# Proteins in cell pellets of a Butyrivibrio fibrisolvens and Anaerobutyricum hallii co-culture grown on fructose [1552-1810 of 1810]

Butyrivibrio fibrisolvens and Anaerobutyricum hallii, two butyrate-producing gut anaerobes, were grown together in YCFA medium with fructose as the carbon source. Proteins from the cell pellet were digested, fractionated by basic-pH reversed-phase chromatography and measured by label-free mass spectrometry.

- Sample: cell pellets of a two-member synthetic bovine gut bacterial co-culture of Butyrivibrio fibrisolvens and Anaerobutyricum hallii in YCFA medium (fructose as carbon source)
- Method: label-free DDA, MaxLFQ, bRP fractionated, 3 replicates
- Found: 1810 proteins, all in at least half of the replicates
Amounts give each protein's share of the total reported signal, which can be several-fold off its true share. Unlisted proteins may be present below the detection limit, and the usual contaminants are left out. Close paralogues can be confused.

1552. WP_096241244.1 (UDP-galactopyranose mutase) from Anaerobutyricum hallii  45 ppm
1553. SHI33292.1 (exopolysaccharide biosynthesis polyprenyl glycosylphosphotransferase)  45 ppm
1554. WP_096239335.1 (hypothetical protein) from Anaerobutyricum hallii  45 ppm
1555. SHI99169.1 (Acetyltransferase (isoleucine patch superfamily))  45 ppm
1556. SHH02998.1 (3-isopropylmalate dehydrogenase)  44 ppm
1557. SHI23152.1 (Phosphopantetheine adenylyltransferase)  44 ppm
1558. SHI20403.1 (YbbR domain-containing protein)  44 ppm
1559. SHI17792.1 (arabinogalactan endo-1,4-beta-galactosidase)  44 ppm
1560. SHI26854.1 (Acyl-CoA hydrolase)  44 ppm
1561. SHI43775.1 (1-acyl-sn-glycerol-3-phosphate acyltransferase)  44 ppm
1562. SHH54742.1 (Helix-turn-helix)  44 ppm
1563. SHI22218.1 (Methyl-accepting chemotaxis protein)  44 ppm
1564. SHJ01334.1 (tRNA-specific 2-thiouridylase)  44 ppm
1565. SHI11242.1 (hypothetical protein SAMN02745229_01476)  44 ppm
1566. WP_096239487.1 (BMP family ABC transporter substrate-binding protein) from Anaerobutyricum hallii  44 ppm
1567. SHI56103.1 (DNA replication and repair protein RecF)  44 ppm
1568. WP_013063631.1 (30S ribosomal protein S1)  43 ppm
1569. SHI49718.1 (Initiator Replication protein)  43 ppm
1570. SHI13128.1 (Glycosyltransferase involved in cell wall bisynthesis)  43 ppm
1571. SHI25033.1 (Acetyltransferase (GNAT) family protein)  43 ppm
1572. SHH09951.1 (FlxA-like protein)  43 ppm
1573. SHI40031.1 (molecular chaperone DnaJ)  43 ppm
1574. SHH68683.1 (tRNA (cytidine/uridine-2'-O-)-methyltransferase)  43 ppm
1575. SHH12444.1 (putative aldouronate transport system permease protein)  42 ppm
1576. SHI26101.1 (ATP-dependent RNA helicase SUPV3L1/SUV3)  42 ppm
1577. SHI20865.1 (DNA polymerase-3 subunit gamma/tau)  42 ppm
1578. WP_096241299.1 (BMC domain-containing protein) from Anaerobutyricum hallii  42 ppm
1579. WP_013065523.1 (30S ribosomal protein S2)  42 ppm
1580. WP_096238890.1 (DNA topoisomerase III) from Anaerobutyricum hallii  42 ppm
1581. WP_096239332.1 (aminotransferase) from Anaerobutyricum hallii  41 ppm
1582. WP_096239447.1 (beta-ketoacyl-ACP synthase II)  41 ppm
1583. WP_096239489.1 (UMP kinase)  41 ppm
1584. SHJ06119.1 (putative GTP pyrophosphokinase)  41 ppm
1585. CS4B02G017500.1  40 ppm
1586. WP_096241521.1 (HPr(Ser) kinase/phosphatase) from Anaerobutyricum hallii  40 ppm
1587. WP_096239318.1 (hypothetical protein)  40 ppm
1588. SHI29681.1 (beta-glucosidase)  40 ppm
1589. SHI25403.1 (hypothetical protein SAMN02745229_02442)  40 ppm
1590. SHI34827.1 (16S rRNA (cytidine1402-2'-O)-methyltransferase)  40 ppm
1591. WP_021906320.1 (lactoylglutathione lyase)  40 ppm
1592. WP_096240410.1 (nucleotide exchange factor GrpE) from Anaerobutyricum hallii  40 ppm
1593. SHI17479.1 (hypothetical protein SAMN02745229_01859)  40 ppm
1594. CS4A02G267000.1  40 ppm
1595. SHI15074.1 (diguanylate cyclase (GGDEF) domain-containing protein)  40 ppm
1596. WP_096238844.1 (DNA gyrase subunit A) from Anaerobutyricum hallii  40 ppm
1597. SHI04700.1 (zinc-ribbon domain-containing protein)  40 ppm
1598. WP_021906592.1 (S1 RNA-binding domain-containing protein)  39 ppm
1599. WP_021907075.1 (hypothetical protein)  39 ppm
1600. WP_096240558.1 (polysaccharide deacetylase family protein) from Anaerobutyricum hallii  39 ppm
1601. SHH88436.1 (protein of unknown function)  39 ppm
1602. SHI40120.1 (beta-galactosidase)  39 ppm
1603. SHH13468.1 (Pentapeptide repeat-containing protein)  39 ppm
1604. SHI13960.1 (Protein of unknown function)  39 ppm
1605. SHI15188.1 (DNA-binding transcriptional regulator, MarR family)  39 ppm
1606. SHJ07725.1 (8-oxo-dGTP diphosphatase)  39 ppm
1607. SHH69596.1 (multiple sugar transport system permease protein)  39 ppm
1608. SHI31171.1 (hypothetical protein SAMN02745229_02871)  39 ppm
1609. SHH06891.1 (hypothetical protein SAMN02745229_00142)  38 ppm
1610. SHI03273.1 (Glycosyltransferase involved in cell wall bisynthesis)  38 ppm
1611. SHI83117.1 (Enterochelin esterase)  38 ppm
1612. SHH85674.1 (hypothetical protein SAMN02745229_01021)  38 ppm
1613. SHI20800.1 (heat-inducible transcription repressor HrcA)  38 ppm
1614. SHI13384.1 (hypothetical protein SAMN02745229_01611)  37 ppm
1615. SHI27933.1 (Ribosomal protein S18 acetylase RimI)  37 ppm
1616. WP_096241404.1 (50S ribosomal protein L9) from Anaerobutyricum hallii  37 ppm
1617. SHI77873.1 (F-type H+-transporting ATPase subunit epsilon)  37 ppm
1618. WP_096239737.1 (DAK2 domain-containing protein) from Anaerobutyricum hallii  37 ppm
1619. SHH84430.1 (Membrane protease YdiL, CAAX protease family)  37 ppm
1620. WP_096240572.1 (ribonuclease J) from Anaerobutyricum hallii  37 ppm
1621. SHI56600.1 (16S rRNA (guanine527-N7)-methyltransferase)  37 ppm
1622. SHI18751.1 (alpha-galactosidase)  37 ppm
1623. WP_096239356.1 (NAD(P)/FAD-dependent oxidoreductase) from Anaerobutyricum hallii  37 ppm
1624. WP_157908548.1 (hypothetical protein) from Anaerobutyricum hallii  37 ppm
1625. SHJ06220.1 (Murein DD-endopeptidase MepM and murein hydrolase activator NlpD, contain LysM domain)  37 ppm
1626. SHI28400.1 (CDP-glucose 4,6-dehydratase)  37 ppm
1627. SHI11636.1 (Negative regulator of genetic competence, sporulation and motility)  36 ppm
1628. SHI24366.1 (DNA-binding transcriptional regulator, GntR family)  36 ppm
1629. WP_096239491.1 (1-deoxy-D-xylulose-5-phosphate reductoisomerase) from Anaerobutyricum hallii  36 ppm
1630. SHH90035.1 (Cellulose binding domain-containing protein)  36 ppm
1631. SHI25418.1 (two component transcriptional regulator, LytTR family)  35 ppm
1632. SHI23314.1 (hypothetical protein SAMN02745229_02270)  35 ppm
1633. SHH93470.1 (hypothetical protein SAMN02745229_01222)  35 ppm
1634. SHI25570.1 (solute:Na+ symporter, SSS family)  35 ppm
1635. SHH12478.1 (SsrA-binding protein)  34 ppm
1636. SHH53735.1 (hypothetical protein SAMN02745229_00613)  34 ppm
1637. SHH45362.1 (twitching motility protein PilT)  34 ppm
1638. WP_096241679.1 (TAXI family TRAP transporter solute-binding subunit) from Anaerobutyricum hallii  34 ppm
1639. SHI45841.1 (hypothetical protein SAMN02745229_03113)  34 ppm
1640. SHH11288.1 (Methyltransferase domain-containing protein)  34 ppm
1641. SHI88261.1 (hypothetical protein SAMN02745229_03776)  34 ppm
1642. WP_096239412.1 (DNA helicase PcrA) from Anaerobutyricum hallii  34 ppm
1643. SHI21902.1 (alpha-glucosidase)  34 ppm
1644. SHI29656.1 (transcription elongation factor GreA)  34 ppm
1645. SHI50209.1 (SH3 domain-containing protein)  34 ppm
1646. WP_096239208.1 (molybdopterin-synthase adenylyltransferase MoeB) from Anaerobutyricum hallii  34 ppm
1647. SHI02882.1 (hypothetical protein SAMN02745229_01304)  34 ppm
1648. SHI73406.1 (hypothetical protein SAMN02745229_03546)  34 ppm
1649. WP_096238928.1 (sugar kinase)  34 ppm
1650. WP_096238978.1 (precorrin-3B C(17)-methyltransferase)  34 ppm
1651. SHH93959.1 (Short-chain dehydrogenase)  33 ppm
1652. SHI03380.1 (asparagine synthase (glutamine-hydrolysing))  33 ppm
1653. SHH48350.1 (signal peptidase I)  33 ppm
1654. SHH13240.1 (hypothetical protein SAMN02745229_00315)  33 ppm
1655. WP_096241216.1 (transketolase) from Anaerobutyricum hallii  33 ppm
1656. WP_096241277.1 (asparagine--tRNA ligase) from Anaerobutyricum hallii  33 ppm
1657. SHI13063.1 (Glycosyltransferase involved in cell wall bisynthesis)  33 ppm
1658. SHH45074.1 (HD domain-containing protein)  33 ppm
1659. WP_021906927.1 (methionine ABC transporter ATP-binding protein)  32 ppm
1660. SHI56149.1 (ribosome-associated protein)  32 ppm
1661. SHI96552.1 (Type I restriction modification DNA specificity domain-containing protein)  32 ppm
1662. SHH83578.1 (hypothetical protein SAMN02745229_00942)  31 ppm
1663. SHI24687.1 (hypothetical protein SAMN02745229_02377)  31 ppm
1664. SHI25119.1 (Ribosomal protein S18 acetylase RimI)  31 ppm
1665. SHI49762.1 (Exodeoxyribonuclease I subunit D)  31 ppm
1666. SHH84120.1 (Protein of unknown function)  31 ppm
1667. SHH03784.1 (DNA segregation ATPase FtsK/SpoIIIE, S-DNA-T family)  31 ppm
1668. SHI45796.1 (tRNA(Ile)-lysidine synthase TilS/MesJ)  31 ppm
1669. SHI11878.1 (tRNA (adenine22-N1)-methyltransferase)  31 ppm
1670. SHI28444.1 (Tetratricopeptide repeat-containing protein)  31 ppm
1671. WP_005345689.1 (50S ribosomal protein L33) from Anaerobutyricum hallii  31 ppm
1672. SHI56252.1 (chromosomal replication initiator protein)  30 ppm
1673. SHI31719.1 (Glycosyltransferase involved in cell wall bisynthesis)  30 ppm
1674. SHI28603.1 (methyl-accepting chemotaxis protein)  30 ppm
1675. WP_096241677.1 from Anaerobutyricum hallii  29 ppm
1676. WP_096239339.1 (UDP-N-acetylmuramoyl-tripeptide--D-alanyl-D-alanine ligase)  29 ppm
1677. SHI51560.1 (unsaturated rhamnogalacturonyl hydrolase)  29 ppm
1678. WP_096239839.1 (ABC transporter ATP-binding protein) from Anaerobutyricum hallii  29 ppm
1679. WP_096241342.1 (hypothetical protein) from Anaerobutyricum hallii  28 ppm
1680. SHJ13168.1 (Transposase DDE domain-containing protein)  28 ppm
1681. WP_096241359.1 (hypothetical protein) from Anaerobutyricum hallii  28 ppm
1682. SHH46321.1 (hypothetical protein SAMN02745229_00502)  28 ppm
1683. SHH03364.1 (hypothetical protein SAMN02745229_00047)  28 ppm
1684. SHH54242.1 (stage V sporulation protein D (sporulation-specific penicillin-binding protein))  27 ppm
1685. SHI27819.1 (ATP-dependent helicase/nuclease subunit B)  27 ppm
1686. SHI20117.1 (putative hydrolase)  27 ppm
1687. WP_096239215.1 (type I 3-dehydroquinate dehydratase) from Anaerobutyricum hallii  27 ppm
1688. SHI36247.1 (DNA polymerase-3 subunit alpha)  27 ppm
1689. SHI34687.1 (DNA polymerase-3 subunit delta')  27 ppm
1690. SHI80419.1 (putative ABC transport system permease protein)  27 ppm
1691. SHH06440.1 (GH3 auxin-responsive promoter)  27 ppm
1692. SHH07160.1 (Glycosyl hydrolase family 115)  27 ppm
1693. SHI93555.1 (ABC-type glycerol-3-phosphate transport system, permease component)  27 ppm
1694. SHI90422.1 (ribosome biogenesis GTPase)  27 ppm
1695. WP_096241324.1 (ABC transporter substrate-binding protein)  26 ppm
1696. SHI20349.1 (Capsular polysaccharide biosynthesis protein)  26 ppm
1697. SHH44557.1 (Flavin reductase like domain-containing protein)  26 ppm
1698. SHI88101.1 (Glycosyltransferase involved in cell wall bisynthesis)  26 ppm
1699. SHH84552.1 (putative ABC transport system ATP-binding protein)  26 ppm
1700. SHI18231.1 (molecular chaperone HscC)  26 ppm
1701. SHI29397.1 (tRNA(Ile)-lysidine synthase)  26 ppm
1702. SHI18637.1 (dihydrofolate synthase / folylpolyglutamate synthase)  26 ppm
1703. SHI12755.1 (Initiator Replication protein)  26 ppm
1704. SHI72552.1 (Cell wall-associated hydrolase, NlpC family)  26 ppm
1705. SHH93594.1 (Predicted acetyltransferase)  26 ppm
1706. SHI79021.1 (Protein N-acetyltransferase, RimJ/RimL family)  25 ppm
1707. SHH48978.1 (Tocopherol cyclase)  25 ppm
1708. WP_013065496.1 (triose-phosphate isomerase)  25 ppm
1709. SHI13926.1 (DNA phosphorothioation-dependent restriction protein DptG)  25 ppm
1710. WP_096239871.1 from Anaerobutyricum hallii  25 ppm
1711. SHI45745.1 (tRNA A37 threonylcarbamoyladenosine dehydratase)  24 ppm
1712. SHI56912.1 (zinc-ribbon domain-containing protein)  24 ppm
1713. WP_055299508.1 (CdaR family transcriptional regulator) from Anaerobutyricum hallii  24 ppm
1714. WP_021907436.1 (Gfo/Idh/MocA family oxidoreductase)  24 ppm
1715. WP_013064789.1 (OmpH family outer membrane protein) from Prevotella ruminicola  24 ppm
1716. SHH47427.1 (Predicted nucleotidyltransferase)  24 ppm
1717. WP_096241559.1 (MurR/RpiR family transcriptional regulator)  24 ppm
1718. WP_096241314.1 (Ig-like domain-containing protein) from Anaerobutyricum hallii  24 ppm
1719. SHI51795.1 (Excinuclease ABC subunit C)  24 ppm
1720. SHI58621.1 (DNA polymerase-3 subunit alpha)  23 ppm
1721. SHI16014.1 (Uncharacterized membrane protein)  23 ppm
1722. SHI27923.1 (peptide-methionine (S)-S-oxide reductase)  23 ppm
1723. SHI31101.1 (dolichol-phosphate mannosyltransferase)  23 ppm
1724. SHH69045.1 (two-component system, response regulator YesN)  23 ppm
1725. CS5D02G492400.1  23 ppm
1726. WP_021907743.1 (hypothetical protein)  23 ppm
1727. SHI82276.1 (Two-component response regulator, YesN/AraC family, consists of REC and AraC-type DNA-binding domains)  22 ppm
1728. SHH89158.1 (hypothetical protein SAMN02745229_01095)  22 ppm
1729. SHI90257.1 (16S rRNA (cytosine967-C5)-methyltransferase)  22 ppm
1730. SHI28064.1 (Protein N-acetyltransferase, RimJ/RimL family)  22 ppm
1731. SHI59779.1 (23S rRNA (cytidine1920-2'-O)/16S rRNA (cytidine1409-2'-O)-methyltransferase)  22 ppm
1732. SHI20653.1 (putative holliday junction resolvase)  22 ppm
1733. SHI22010.1 (Putative adhesin)  22 ppm
1734. SHH48122.1 (tRNA (guanine37-N1)-methyltransferase)  22 ppm
1735. SHI80116.1 (EDD domain protein, DegV family)  22 ppm
1736. WP_021907921.1 (RnfABCDGE type electron transport complex subunit G)  22 ppm
1737. CS3D02G167800.1  21 ppm
1738. SHI12681.1 (hypothetical protein SAMN02745229_01553)  21 ppm
1739. SHI48839.1 (PD-(D/E)XK nuclease superfamily protein)  21 ppm
1740. SHH53409.1 (Protein of unknown function)  21 ppm
1741. SHH87831.1 (CubicO group peptidase, beta-lactamase class C family)  21 ppm
1742. SHI80201.1 (ABC-2 type transport system permease protein)  21 ppm
1743. SHI13116.1 (Glycosyl transferase family 2)  21 ppm
1744. SHH04137.1 (energy-coupling factor transport system ATP-binding protein)  21 ppm
1745. SHI04606.1 (adapter protein MecA 1/2)  21 ppm
1746. SHH82833.1 (Putative peptidoglycan binding domain-containing protein)  20 ppm
1747. SHI74693.1 (DNA-binding response regulator, OmpR family, contains REC and winged-helix (wHTH) domain)  20 ppm
1748. SHI60225.1 (hypothetical protein SAMN02745229_03345)  20 ppm
1749. WP_021907172.1 (ABC transporter ATP-binding protein)  20 ppm
1750. CS5A02G432100.1  20 ppm
1751. SHH70181.1 (NAD+ diphosphatase)  19 ppm
1752. SHI25852.1 (fumarate hydratase subunit beta)  19 ppm
1753. SHI47527.1 (Heavy-metal-associated domain-containing protein)  19 ppm
1754. WP_096241102.1 (FAD-dependent oxidoreductase) from Anaerobutyricum hallii  19 ppm
1755. SHJ09776.1 (Helix-turn-helix)  19 ppm
1756. SHI99273.1 (rhamnosyltransferase)  19 ppm
1757. SHI25514.1 (DNA polymerase III, delta subunit)  18 ppm
1758. SHI37999.1 (hypothetical protein SAMN02745229_02986)  18 ppm
1759. CS4B02G017600.1  18 ppm
1760. SHI83075.1 (hypothetical protein SAMN02745229_03708)  18 ppm
1761. WP_096239395.1 (heavy metal translocating P-type ATPase) from Anaerobutyricum hallii  18 ppm
1762. SHI22914.1 (probable phosphoglycerate mutase)  18 ppm
1763. SHI32823.1 (polymer biosynthesis protein, WecB/TagA/CpsF family)  18 ppm
1764. SHI10762.1 (Superfamily II DNA or RNA helicase, SNF2 family)  18 ppm
1765. WP_096241106.1 (N-acetylmuramoyl-L-alanine amidase) from Anaerobutyricum hallii  17 ppm
1766. SHI23001.1 (Protein of unknown function)  17 ppm
1767. SHH84140.1 (DNA-binding transcriptional regulator, MarR family)  17 ppm
1768. SHI88571.1 (Glycosyltransferase involved in cell wall bisynthesis)  17 ppm
1769. WP_013063372.1 (NADP-specific glutamate dehydrogenase)  17 ppm
1770. SHI04166.1 (Glycosyl transferases group 1)  17 ppm
1771. SHH41579.1 (Serine/threonine protein kinase)  17 ppm
1772. SHI25203.1 (protein of unknown function)  17 ppm
1773. SHI53281.1 (ATP synthase I chain)  17 ppm
1774. WP_021906974.1 (sulfate adenylyltransferase subunit CysD) from Anaerobutyricum hallii  16 ppm
1775. WP_096239219.1 (shikimate dehydrogenase)  16 ppm
1776. SHI73051.1 (ABC-2 type transport system ATP-binding protein)  16 ppm
1777. SHH14696.1 (DNA-binding transcriptional regulator, MarR family)  16 ppm
1778. SHI65434.1 (hypothetical protein SAMN02745229_03405)  16 ppm
1779. SHI63396.1 (ABC-2 type transport system ATP-binding protein)  16 ppm
1780. WP_096238936.1 (adenylyl-sulfate kinase) from Anaerobutyricum hallii  16 ppm
1781. SHI49824.1 (exonuclease SbcC)  16 ppm
1782. SHI20445.1 (exodeoxyribonuclease V alpha subunit)  16 ppm
1783. SHI03985.1 (D-alanyl-lipoteichoic acid acyltransferase DltB, MBOAT superfamily)  15 ppm
1784. SHI96713.1 (Cro/C1-type HTH DNA-binding domain-containing protein)  15 ppm
1785. SHI66048.1 (hypothetical protein SAMN02745229_03418)  15 ppm
1786. WP_096239099.1 (histidinol-phosphate transaminase) from Anaerobutyricum hallii  15 ppm
1787. SHI71998.1 (fibro-slime domain-containing protein/pilin isopeptide linkage domain-containing protein)  14 ppm
1788. SHJ04695.1 (hypothetical protein SAMN02745229_04024)  14 ppm
1789. SHI15896.1 (oxygen-independent coproporphyrinogen-3 oxidase)  14 ppm
1790. SHH93306.1 (hypothetical protein SAMN02745229_01215)  14 ppm
1791. SHI81720.1 (hypothetical protein SAMN02745229_03677)  14 ppm
1792. SHI29759.1 (transcriptional attenuator, LytR family)  14 ppm
1793. SHI28919.1 (putative TIM-barrel protein, nifR3 family)  13 ppm
1794. SHI21977.1 (lysozyme)  13 ppm
1795. WP_096240564.1 (U32 family peptidase) from Anaerobutyricum hallii  13 ppm
1796. SHH14211.1 (16S rRNA (cytosine1402-N4)-methyltransferase)  13 ppm
1797. SHH58632.1 (hypothetical protein SAMN02745229_00736)  12 ppm
1798. SHI28452.1 (Glycosyltransferase, GT2 family)  12 ppm
1799. SHI24185.1 (hypothetical protein SAMN02745229_02317)  12 ppm
1800. SHH55925.1 (AraC-type DNA-binding protein)  11 ppm
1801. WP_096240495.1 (PTS sorbitol transporter subunit IIB)  10 ppm
1802. SHI67305.1 (Protein of unknown function)  10 ppm
1803. SHI25183.1 (hypothetical protein SAMN02745229_02410)  9.9 ppm
1804. SHI86420.1 (putative efflux protein, MATE family)  9.7 ppm
1805. SHI23355.1 (putative HD superfamily hydrolase of NAD metabolism)  8.9 ppm
1806. WP_096240911.1 (NAD(+) synthase) from Anaerobutyricum hallii  8.5 ppm
1807. SHI28042.1 (NUDIX domain-containing protein)  7.6 ppm
1808. SHH84405.1 (lactoylglutathione lyase)  7.4 ppm
1809. SHH67936.1 (Signal transduction histidine kinase)  6.4 ppm
1810. SHI63280.1 (methyl-accepting chemotaxis protein)  6 ppm